**Uqcr11 (Cytochrome b-c1 complex subunit 10) in Mus musculus**

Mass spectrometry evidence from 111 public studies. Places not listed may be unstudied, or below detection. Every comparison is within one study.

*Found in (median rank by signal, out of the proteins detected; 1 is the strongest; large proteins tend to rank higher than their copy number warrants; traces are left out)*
somatosensory cortex [rank 23 of 250 (1 study)]
heart [rank 520 of 4700 (11 studies, middle half 330 to 860)]
pancreas [rank 590 of 3700 (2 studies, 220 to 950)]
gastrocnemius muscle [rank 730 of 3800 (4 studies, 540 to 1600)]
corpus callosum [rank 950 of 5100 (2 studies, 630 to 1300)]
Purkinje cells [rank 720 of 2600 (1 study)]
glomerulus [rank 1300 of 7400 (2 studies, 930 to 1700)]
soleus muscle [rank 1100 of 4200 (3 studies, 730 to 2200)]
hypothalamus [rank 1400 of 7100 (3 studies, 340 to 2700)]
heart infarct border zone [rank 980 of 2900 (1 study)]
cerebellum [rank 1600 of 6600 (3 studies, 120 to 2700)]
spleen [rank 1800 of 8100 (3 studies, 930 to 5000)]
cardiomyocytes [rank 1200 of 3900 (2 studies, 430 to 2000)]
C2C12 myotubes [rank 1500 of 5400 (2 studies, 1200 to 1900)]
hepatocytes [rank 1300 of 3900 (3 studies, 990 to 1400)]
brain endothelial cells [rank 1800 of 7200 (1 study)]
hippocampus [rank 1700 of 5800 (10 studies, middle half 690 to 2600)]
liver [rank 1700 of 5700 (22 studies, middle half 1100 to 2200)]
primary hepatocytes [rank 1900 of 4900 (2 studies, 1000 to 2800)]
pancreatic islets [rank 2500 of 8500 (2 studies, 1000 to 4000)]
tibialis anterior muscle [rank 1400 of 2800 (1 study)]
rectus femoris muscle [rank 1500 of 2700 (1 study)]
testis [rank 3100 of 9500 (2 studies, 1600 to 4500)]
left ventricle [rank 2000 of 3700 (2 studies, 480 to 3500)]
striatum [rank 2500 of 5700 (3 studies, 1600 to 2700)]
bone marrow-derived macrophages [rank 2700 of 6300 (3 studies, 2300 to 2900)]
lung [rank 3300 of 8800 (2 studies, 2400 to 4200)]
CD8+ T cells [rank 3000 of 7100 (3 studies, 3000 to 4100)]
epididymal white adipose tissue [rank 3000 of 6700 (2 studies, 2600 to 3300)]
pelvis [rank 3000 of 6100 (1 study)]
embryonic stem cells [rank 3200 of 6600 (2 studies, 2800 to 3600)]
activated B cells [rank 3800 of 7800 (2 studies, 3000 to 4600)]
embryonic fibroblasts [rank 3600 of 6900 (5 studies, 1600 to 4300)]
forearm bone [rank 3500 of 6400 (1 study)]
microglia [rank 3900 of 7800 (2 studies, 2300 to 5500)]
dorsal root ganglion [rank 4300 of 8800 (2 studies, 3400 to 5300)]
femur [rank 4100 of 6200 (1 study)]
hippocampal graft (Homo sapiens with Mus musculus) [rank 5100 of 7600 (1 study)]

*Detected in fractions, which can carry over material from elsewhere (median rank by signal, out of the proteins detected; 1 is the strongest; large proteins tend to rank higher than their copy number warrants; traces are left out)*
heart, mitochondria [rank 140 of 1300 (4 studies, 50 to 210)]
brain, peptide fraction (molecular weight cut-off filtrate) [rank 140 of 630 (1 study)]
brown adipose tissue, mitochondria [rank 250 of 960 (1 study)]
hippocampus, synaptosomes [rank 1600 of 8100 (1 study)]
bone marrow, membranes [rank 2100 of 8500 (1 study)]
cerebral cortex, synaptosomes [rank 2100 of 8100 (1 study)]

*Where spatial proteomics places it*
mitochondrion [liver, E14TG2a cells]

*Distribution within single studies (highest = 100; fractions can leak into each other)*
dorsal spinal cord 100, dorsal root ganglion 41, sciatic nerve 33
fractions of neural stem cells: nucleus 100, whole 99, cytosol 42

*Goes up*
4 weeks vs 1 week of age [brain of C57BL/6J mice]: 1.6× (n=9)
CD3/CD28 activation for 24 h vs non-stimulated, empty vector [primary CD4+ T cells from mice transduced with an empty vector]: 1.5× (n=4)
CD3/CD28 activation for 48 h vs non-stimulated, empty vector [primary CD4+ T cells from mice transduced with an empty vector]: 1.8× (n=4)
GLP-1RA/tesaglitazar conjugate vs vehicle [hypothalamus of male diet-induced obese C57BL/6J mice]: 1.9× (n=5)
4 weeks vs 1 week of age [kidney of C57BL/6J mice]: 2.7× (n=10)
anti-IL-17RA antibody vs vehicle gel, both with imiquimod [back skin of adult mice]: 1.5× (n=6)
cold (5 °C) vs thermoneutral (30 °C), 3 weeks [subcutaneous white adipose tissue of male C57BL/6J mice]: 3.2× (n=5)

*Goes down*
activated vs naive [primary B cells from mouse lymph nodes]: 2.4× (n=3)
LPS and IL-4 (24 h) vs naive [CD19+ B cells sorted from lymph nodes of adult C57BL/6 mice]: 1.6× (n=3)
anti-CD40 + IL-4 (40 h) vs naive [B cells purified from lymph nodes of adult C57BL/6 mice]: 2.7× (n=3)
anti-IgM (40 h) vs naive [B cells purified from lymph nodes of adult C57BL/6 mice]: 2.2× (n=3)
anti-IgM + anti-CD40 + IL-4 (40 h) vs naive [B cells purified from lymph nodes of adult C57BL/6 mice]: 2.4× (n=3)
anti-IgM + IL-4 (40 h) vs naive [B cells purified from lymph nodes of adult C57BL/6 mice]: 2.6× (n=3)
Usp30 knockout vs wild type, IL-2 maintained [in vitro activated cytotoxic T lymphocytes from mouse, maintained in IL-2]: 4.7× (n=4)
Usp30 knockout vs wild type, both restimulated with anti-CD3 for 4.5 h [in vitro activated cytotoxic T lymphocytes from mouse, maintained in IL-2]: 3.5× (n=4)
Usp30 knockout vs wild type, both restimulated with anti-CD3 for 4.5 h plus cycloheximide [in vitro activated cytotoxic T lymphocytes from mouse, maintained in IL-2]: 4.1× (n=4)
Ssbp1 knockout vs control [ultrapure mitochondria isolated from hearts of 11-week-old mice]: 6.6× (n=5)
Ssbp1 knockout vs control [ultrapure mitochondria isolated from hearts of 17-week-old mice]: 9.6× (n=5)
Polrmt knockout vs control [Percoll-purified mitochondria from hearts of mice]: 2.8× (n=9)
Tfam knockout vs control [Percoll-purified mitochondria from hearts of mice]: 7× (n=2)
Mterf4 knockout vs control [Percoll-purified mitochondria from hearts of mice]: 3.8× (n=4)
Lrpprc knockout vs control [Percoll-purified mitochondria from hearts of mice]: 1.8× (n=3)
Twnk knockout vs control [Percoll-purified mitochondria from hearts of mice]: 3× (n=3)
IMT vs vehicle, both on a high-fat diet [liver tissue of adult male C57BL/6N mice on a high-fat diet]: 2.6× (n=3)

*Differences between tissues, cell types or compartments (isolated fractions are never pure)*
dorsal spinal cord vs dorsal root ganglia [Mus musculus]: 2.2× higher (n=6)
Lgr5-high cells vs Lgr5-low cells [Mus musculus]: 2× higher (n=12)
nucleus vs cytosol [mouse neural stem cells]: 2.3× higher (n=4)